## Caenorhabditis elegans Large ribosomal subunit protein eL21 (rpl-21)

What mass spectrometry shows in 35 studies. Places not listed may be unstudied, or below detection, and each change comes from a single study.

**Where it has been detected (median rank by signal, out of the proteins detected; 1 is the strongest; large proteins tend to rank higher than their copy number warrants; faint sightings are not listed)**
* L4 larva — no. 44 of 3800 (2 studies, 18 to 71)
* gonad — no. 37 of 2500 (1 study)
* whole body — no. 53 of 5100 (9 studies, middle half 36 to 81)
* larva — no. 62 of 3300 (1 study)
* intestine — no. 56 of 2100 (1 study)
* germline — no. 33 of 720 (1 study)
* whole organism — no. 79 of 3800 (7 studies, 9 to 280)
* embryo — no. 58 of 1900 (1 study)
* adult worm — no. 63 of 2100 (1 study)
* gravid adult — no. 99 of 3400 (1 study)
* whole animal — no. 170 of 4700 (4 studies, 51 to 470)
* whole worm — no. 95 of 1400 (1 study)
* young adult — no. 190 of 3000 (4 studies, 81 to 640)
* dauer larva — no. 260 of 3100 (1 study)

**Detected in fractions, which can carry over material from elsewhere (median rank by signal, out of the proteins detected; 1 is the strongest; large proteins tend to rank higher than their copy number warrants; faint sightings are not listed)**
* L4 larva, mitochondria — no. 8 of 5900 (1 study)
* whole animal, polysomes — no. 49 of 2900 (1 study)
* whole animal, insoluble fraction — no. 58 of 3900 (1 study)
* whole-animal lysate, insoluble fraction — no. 140 of 2700 (1 study)
* larva, soluble fraction — no. 100 of 790 (1 study)
* whole-animal lysate, soluble fraction — no. 250 of 4000 (1 study)

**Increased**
* L3 larvae (exiting dauer) vs dauer larvae — whole daf-2(e1370) mutant Caenorhabditis elegans larvae — 4.6-fold (n=3)
* added Hsp16.2 vs no added chaperone — insoluble fraction of lysate from non-synchronized hsp-17 deletion Caenorhabditis elegans heated at 37 °C — 3.2-fold (n=4)

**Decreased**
* adult day 10 vs adult day 1 — single whole adult Caenorhabditis elegans worms — 2.6-fold (n=10)
* adult day 5 vs adult day 1 — single whole adult Caenorhabditis elegans worms — 3-fold (n=11)
* mobility class C vs mobility class A — single whole aged Caenorhabditis elegans worms — 1.6-fold (n=10)
* added Sip1 vs no added chaperone — insoluble fraction of lysate from non-synchronized hsp-17 deletion Caenorhabditis elegans heated at 37 °C — 1.5-fold (n=4)
* day 5 vs day 1 of adulthood, wild type — whole adult C. elegans worms — 2.4-fold (n=4)
* day 15 vs day 1 of adulthood, wild type — whole adult C. elegans worms — 6.2-fold (n=4)
* adult day 12 vs adult day 2, both control RNAi — whole adult Caenorhabditis elegans worms fed E. coli HT115 — 2.4-fold (n=5)
* rpn-6 RNAi vs empty vector RNAi — whole day 5 adult Caenorhabditis elegans worms — 2-fold (n=3)
* metformin (100 mM) vs untreated, in wild-type worms — whole wild-type Caenorhabditis elegans worms grown on E. coli — 1.8-fold (n=3)

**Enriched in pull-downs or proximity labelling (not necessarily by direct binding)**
* TurboID::PRG-1 pull-down vs TurboID::PIE-1 3'UTR control — TurboID proximity-labelling pull-downs from adult Caenorhabditis elegans — 2.4-fold (n=3)